**dTDP-glucose 4,6-dehydratase (TCDM_01515) in Trypanosoma cruzi**

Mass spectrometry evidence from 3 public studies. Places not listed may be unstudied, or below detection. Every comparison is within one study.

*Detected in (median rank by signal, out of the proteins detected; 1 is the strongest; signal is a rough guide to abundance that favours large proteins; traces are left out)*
  cultured cells — #980 of 3200 (3 studies, 980 to 1800)
  cultured cells (Trypanosoma cruzi with Rattus norvegicus) — #1400 of 3100 (1 study)
  cultured cells — #1100 of 1900 (1 study)

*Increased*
  amastigotes vs epimastigotes, in Trypanosoma cruzi Sylvio X10 amastigotes purified from infected H9-C2 cardiomyocyte cultures vs Trypanosoma cruzi Sylvio X10 epimastigotes from axenic culture: 1.5x (n=4)

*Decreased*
  metacyclic trypomastigotes vs epimastigotes, in Trypanosoma cruzi Sylvio X10 metacyclic trypomastigotes purified from culture vs Trypanosoma cruzi Sylvio X10 epimastigotes from axenic culture: 1.5x (n=4)